# Homo sapiens TUBGCP2 Gamma-tubulin complex component 2 (entries 1 to 211 of 635)

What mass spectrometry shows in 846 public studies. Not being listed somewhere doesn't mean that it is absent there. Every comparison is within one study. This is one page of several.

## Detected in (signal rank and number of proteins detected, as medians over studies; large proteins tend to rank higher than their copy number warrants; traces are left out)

Merkel cell carcinoma xenograft tumor (Homo sapiens with Mus musculus) | #320 of 11000 (1 study)
D283 Med cells | #600 of 9600 (1 study)
GSC456 glioblastoma stem cells | #700 of 7000 (1 study)
THP-1 macrophages (Homo sapiens with Vaccinia virus) | #760 of 7200 (1 study)
giant cell tumor of bone cells | #760 of 7000 (1 study)
MUTZ-3 cells | #590 of 4200 (1 study)
LM2 cells | #800 of 7400 (1 study)
cervical squamous cell carcinoma cells | #750 of 6300 (1 study)
low-grade serous ovarian cancer cells | #590 of 3400 (1 study)
head and neck squamous cell carcinoma tumor | #1000 of 9200 (1 study)
osteosarcoma cells | #960 of 7100 (1 study)
TIG-3 cells | #940 of 6700 (1 study)
testis | #890 of 5700 (1 study)
Burkitt lymphoma tumor | #820 of 4900 (1 study)
mesangial cells | #1000 of 6800 (1 study)
ReN-derived astrocytes | #600 of 2300 (1 study)
CHME3 cells | #780 of 3800 (1 study)
RC-K8 cells | #1100 of 7800 (1 study)
1321N1 cells | #1400 of 11000 (1 study)
NCI-H1568 cells | #1100 of 7200 (1 study)
iPSC-derived neuronal cells | #1200 of 7600 (1 study)
osteoblasts | #1100 of 7100 (1 study)
MDA-MB-231-LM2 cells | #1000 of 5600 (1 study)
OCI-Ly1 cells | #1200 of 7900 (1 study)
medulloblastoma tumor | #1300 of 8300 (1 study)
NCI-H292 cells | #1100 of 6000 (1 study)
SNU-C5 cells (Homo sapiens with Escherichia coli) | #1400 of 9100 (1 study)
NALM-6 cells | #1300 of 8100 (1 study)
prostate tumor orthograft (Homo sapiens with Mus musculus) | #800 of 3000 (1 study)
BxPC-3 cells | #890 of 3400 (2 studies)
bladder cancer cell lines | #1100 of 4900 (1 study)
SNU-C5 cells | #1400 of 8000 (1 study)
LS180 cells | #1600 of 11000 (1 study)
iPSC-derived midbrain progenitor cells | #1300 of 6700 (1 study)
SaOS-2 cells | #1400 of 7000 (1 study)
MEL202 R625G-DEG cells | #1500 of 7900 (1 study)
LS1034 cells | #1500 of 7900 (1 study)
medulloblastoma | #1500 of 7700 (2 studies, 1200 to 1800)
Panc 10.05 cells | #1300 of 5500 (1 study)
SCaBER cells | #1300 of 5400 (1 study)
Ewing sarcoma xenograft tumors (Homo sapiens with Mus musculus) | #1400 of 5600 (1 study)
Flp-In 293 cells | #1600 of 7700 (1 study)
LX-2 cells | #1600 of 7300 (2 studies, 1200 to 1900)
U1 cells (Homo sapiens with Human immunodeficiency virus 1) | #1500 of 6400 (1 study)
293T cells (Homo sapiens with Severe acute respiratory syndrome coronavirus 2) | #1600 of 7600 (1 study)
ovarian clear cell carcinoma cells | #1500 of 6100 (1 study)
colorectal cancer organoids | #1500 of 6300 (2 studies, 1100 to 1900)
astrocytes | #1200 of 4000 (3 studies, 1100 to 3700)
melanoma | #1700 of 7400 (2 studies, 1600 to 1700)
GAMG cells | #1600 of 7000 (2 studies, 1100 to 2100)
QBI-293 cells | #1600 of 7000 (1 study)
HCT-15 cells | #1400 of 5400 (1 study)
HaCaT cells (Homo sapiens with Human alphaherpesvirus 1) | #1500 of 5800 (1 study)
JJN-3 cells | #1800 of 8400 (1 study)
naive pluripotent stem cells | #1300 of 4300 (1 study)
KM12L4a cells | #1500 of 5600 (1 study)
TT cells | #1800 of 8100 (1 study)
NB1 cells | #1800 of 8300 (2 studies, 1400 to 2200)
kidney tubulointerstitium | #1700 of 6800 (1 study)
GP2d cells | #1600 of 6200 (1 study)
kidney tubular epithelial cells | #1900 of 9200 (1 study)
mesenchymal stem cells | #1700 of 6900 (2 studies, 920 to 2500)
SKOV3-IP1 cells | #1700 of 6300 (1 study)
bone marrow mesenchymal stem cells | #1600 of 5500 (2 studies, 830 to 2300)
COR-L24 cells | #1900 of 8500 (1 study)
placenta barrier model | #1800 of 7000 (1 study)
1BR3-hTERT cells | #1800 of 7400 (1 study)
lentoid bodies | #2000 of 8700 (1 study)
A549 cells (Homo sapiens with Simian adenovirus Y25 with Severe acute respiratory syndrome coronavirus 2) | #1700 of 6400 (1 study)
pancreatic cancer cells | #1700 of 6300 (3 studies, 1500 to 2400)
BJ-5ta cells | #1700 of 6400 (1 study)
HFFF-TERT fibroblasts | #1800 of 6900 (2 studies, 1700 to 1900)
MCF10A cells | #1900 of 7300 (4 studies, 1000 to 2600)
MRC-5 cells (Homo sapiens with Simian adenovirus Y25 with Severe acute respiratory syndrome coronavirus 2) | #1700 of 5900 (1 study)
germinal vesicle oocytes | #1700 of 6000 (1 study)
OCI-AML2 cells | #1600 of 5200 (2 studies, 1500 to 1700)
K029A cells | #1800 of 6600 (1 study)
SEM cells | #2000 of 8100 (1 study)
HaCaT cells | #2000 of 8400 (3 studies, 1400 to 2600)
TEX cells | #1800 of 6800 (1 study)
KM12 cells | #1800 of 6700 (1 study)
THP-1 cells (Homo sapiens with Semliki Forest virus) | #1600 of 4900 (1 study)
2-cell embryo | #1800 of 6100 (1 study)
HEK293T cells (Homo sapiens with Severe acute respiratory syndrome coronavirus 2) | #1600 of 5200 (1 study)
MDA-MB-468 cells | #1800 of 6200 (4 studies, 1100 to 2300)
LNCaP cells | #1800 of 6100 (6 studies, 1200 to 3500)
HFFF-TERT fibroblasts (Homo sapiens with human cytomegalovirus) | #1700 of 5800 (1 study)
hTERT RPE-1 cells | #1900 of 7100 (3 studies, 920 to 2000)
HFFF-TERT fibroblasts (Homo sapiens with Vaccinia virus) | #1900 of 6900 (2 studies, 1800 to 2000)
SKM-1 cells | #1800 of 6000 (1 study)
HFFF2 cells (Homo sapiens with Human betaherpesvirus 5) | #1900 of 6800 (1 study)
retinal pigment epithelium | #2000 of 7100 (1 study)
fibroblasts (Homo sapiens with human cytomegalovirus) | #1900 of 6600 (1 study)
Mast97 cells | #2200 of 8700 (1 study)
HFFF2 cells | #1900 of 6700 (1 study)
KCNR cells | #2200 of 8700 (1 study)
Huh7 cells (Homo sapiens with Severe acute respiratory syndrome coronavirus 2) | #2000 of 7600 (1 study)
MOLT-4 cells | #1800 of 5600 (2 studies, 1600 to 1900)
Flp-In T-REx 293 cells | #2100 of 8300 (1 study)
RS4;11 cells | #1800 of 5800 (1 study)
SK-MEL-28 cells | #2400 of 11000 (1 study)
pleura | #1800 of 5500 (1 study)
T-ALL cells | #2000 of 7500 (1 study)
articular chondrocytes | #2000 of 7200 (1 study)
pericytes | #1900 of 6500 (1 study)
SNU-423 cells | #1900 of 6600 (1 study)
A549-hACE2 cells (Homo sapiens with Severe acute respiratory syndrome coronavirus 2) | #2000 of 6700 (1 study)
oocytes | #1000 of 1900 (1 study)
embryoid bodies | #2000 of 7200 (1 study)
OCI-AML5 cells | #1800 of 5900 (1 study)
U-87 MG cells | #1700 of 5200 (4 studies, 1400 to 2500)
urothelial cells | #2100 of 7500 (1 study)
A375 cells | #1900 of 6000 (12 studies, middle half 1400 to 2300)
lymphoma cell lines | #2300 of 9100 (1 study)
synovial membrane | #2000 of 7000 (1 study)
SW1463 cells | #2200 of 8600 (1 study)
cultured breast cell line | #2000 of 6900 (1 study)
SK-BR-3 cells | #1800 of 5700 (2 studies, 1200 to 2500)
urothelial cells (Homo sapiens with BK polyomavirus) | #2100 of 7500 (1 study)
NCI-H660 cells | #2400 of 9500 (1 study)
foreskin fibroblasts | #2100 of 7200 (1 study)
NB4 cells | #1700 of 4900 (2 studies)
NCI-H929 cells | #2300 of 8500 (1 study)
renal proximal tubular epithelial cells | #2100 of 7500 (1 study)
PSN1 cells | #2300 of 8900 (1 study)
T-REx-293 cells | #2100 of 7100 (2 studies, 1200 to 3000)
iPSC-derived retinal pigment epithelium | #2100 of 7600 (1 study)
A549-hACE2 cells | #2000 of 6700 (1 study)
liver sinusoidal endothelial cells | #2000 of 6800 (1 study)
EOL-1 cells | #1900 of 5900 (1 study)
C-28/I2 cells | #1500 of 3800 (1 study)
HL-60 cells | #1900 of 5500 (4 studies, 1800 to 2300)
Kasumi-1 cells | #1700 of 4500 (3 studies, 1600 to 1800)
dermal microvascular endothelial cells | #2100 of 6700 (2 studies, 1600 to 2600)
skeletal muscle fibers | #1400 of 3200 (1 study)
renal proximal tubular epithelial cells (Homo sapiens with BK polyomavirus) | #2200 of 7500 (1 study)
THP-1 cells | #1900 of 5900 (13 studies, middle half 1600 to 2400)
neural stem cells | #2300 of 8400 (2 studies, 1900 to 2800)
ML-2 cells | #1900 of 5800 (1 study)
KYSE-270 cells | #2300 of 8300 (1 study)
BT-549 cells | #2100 of 7000 (3 studies, 1500 to 2200)
cortical organoids | #1800 of 4800 (3 studies, 1200 to 2600)
Huh7 cells (Homo sapiens with MERS coronavirus) | #2100 of 6900 (1 study)
HEK293 cells | #2100 of 6400 (41 studies, middle half 1700 to 2600)
SW620 cells | #2100 of 6700 (4 studies, 1000 to 2600)
293T cells | #1900 of 5400 (2 studies, 1600 to 2200)
WaGa cells (Homo sapiens with Merkel cell polyomavirus) | #1700 of 4200 (1 study)
MAST109 cells | #2400 of 8700 (1 study)
OKF6/TERT1 cells | #1700 of 4100 (1 study)
22Rv1 cells | #2000 of 6000 (5 studies, 1700 to 3500)
RKO cells | #2000 of 5900 (7 studies, 1200 to 2400)
U2OS cells | #2000 of 5900 (16 studies, middle half 1700 to 2300)
Huh7 cells (Homo sapiens with SARS coronavirus) | #2100 of 6500 (1 study)
SET-2 cells | #2000 of 5900 (1 study)
OECM-1 cells | #2100 of 6700 (1 study)
SIG-M5 cells | #2000 of 5800 (1 study)
brain microvascular endothelial cells | #1800 of 4900 (5 studies, 1800 to 3300)
white matter | #2200 of 6900 (1 study)
HFFF-TERT fibroblasts (Homo sapiens with Human betaherpesvirus 5) | #2200 of 7000 (2 studies, 1400 to 3000)
bone marrow plasma cells | #1900 of 4900 (2 studies, 1600 to 2100)
SH-SY5Y cells | #2300 of 7500 (12 studies, middle half 1700 to 2600)
peripheral blood mononuclear cells | #2100 of 6100 (4 studies, 1900 to 3700)
cancer-associated fibroblasts | #2200 of 6700 (2 studies, 1500 to 2800)
iPSC-derived myoblasts | #2000 of 5700 (1 study)
MRC-5 cells | #1800 of 4700 (2 studies, 1800 to 1900)
blood platelets | #1600 of 3700 (2 studies, 1500 to 1700)
HT-1080 cells | #1900 of 5000 (5 studies, 1500 to 3300)
MV4-11 cells | #2100 of 6300 (6 studies, 1600 to 3200)
CD34+ hematopoietic stem/progenitor cells | #2200 of 7000 (1 study)
UM-UC-3 cells | #1700 of 4100 (2 studies, 1700 to 1800)
RPTEC/TERT1 cells | #1700 of 4000 (1 study)
iPSC-derived neural cells | #2500 of 8300 (1 study)
endothelial cells | #1800 of 4300 (1 study)
JeKo-1 cells | #2000 of 5500 (1 study)
U937 cells | #2100 of 5800 (5 studies, 1300 to 3000)
MOLM-13 cells | #1900 of 4800 (4 studies, 1300 to 2500)
Mono-Mac-6 cells | #2100 of 6000 (1 study)
HEK293T cells | #2000 of 5500 (39 studies, middle half 1700 to 2500)
ME-1 cells | #2100 of 5800 (1 study)
OE33 cells | #2000 of 5500 (1 study)
fibroblasts (Homo sapiens with Murine respirovirus) | #2400 of 7300 (1 study)
Hep3B2.1-7 cells | #2200 of 6600 (1 study)
NCI-H1975 cells | #2500 of 7900 (1 study)
MDA-MB-415 cells | #1800 of 4000 (1 study)
Jurkat cells | #2200 of 6500 (14 studies, middle half 1700 to 2500)
T47D cells | #2100 of 5700 (4 studies, 1300 to 3400)
MKL-1 cells (Homo sapiens with Merkel cell polyomavirus) | #1700 of 3900 (1 study)
iPSC-derived cardiac cells | #2300 of 6800 (1 study)
HEK293 Flp-In cells | #2600 of 8400 (1 study)
SCC13 cells | #1800 of 4400 (1 study)
A549 cells | #2300 of 6500 (24 studies, middle half 1800 to 3000)
skin tumor | #2300 of 6500 (1 study)
143B cells | #1900 of 4500 (1 study)
KG-1 cells | #2200 of 6000 (1 study)
PLB-985 cells | #2200 of 5900 (1 study)
brain organoids (Homo sapiens with Oropouche virus) | #2000 of 5200 (1 study)
SW1990 cells | #2400 of 7000 (1 study)
cultured cancer cells | #2600 of 8300 (1 study)
cardiac organoids | #2000 of 5000 (2 studies, 1900 to 2200)
A549 cells (Homo sapiens with Influenza B virus) | #2100 of 5300 (1 study)
Ramos cells | #2100 of 5500 (4 studies, 820 to 3000)
OCI-AML3 cells | #1900 of 4300 (3 studies, 1700 to 2400)
T24 cells | #2200 of 5700 (3 studies, 1600 to 2600)
PeTa cells | #1700 of 3700 (1 study)
SK-MEL-147 cells | #2600 of 8000 (1 study)
pericytes (Homo sapiens with Human immunodeficiency virus 1 with Severe acute respiratory syndrome coronavirus 2) | #2300 of 6500 (1 study)
intestine | #1500 of 2600 (1 study)
T cells | #1900 of 4400 (3 studies, 1500 to 3500)
prostate cancer cells | #2600 of 8400 (2 studies, 970 to 4300)
N/TERT keratinocytes | #2000 of 4700 (1 study)
glioblastoma cells | #2500 of 7200 (3 studies, 2100 to 3000)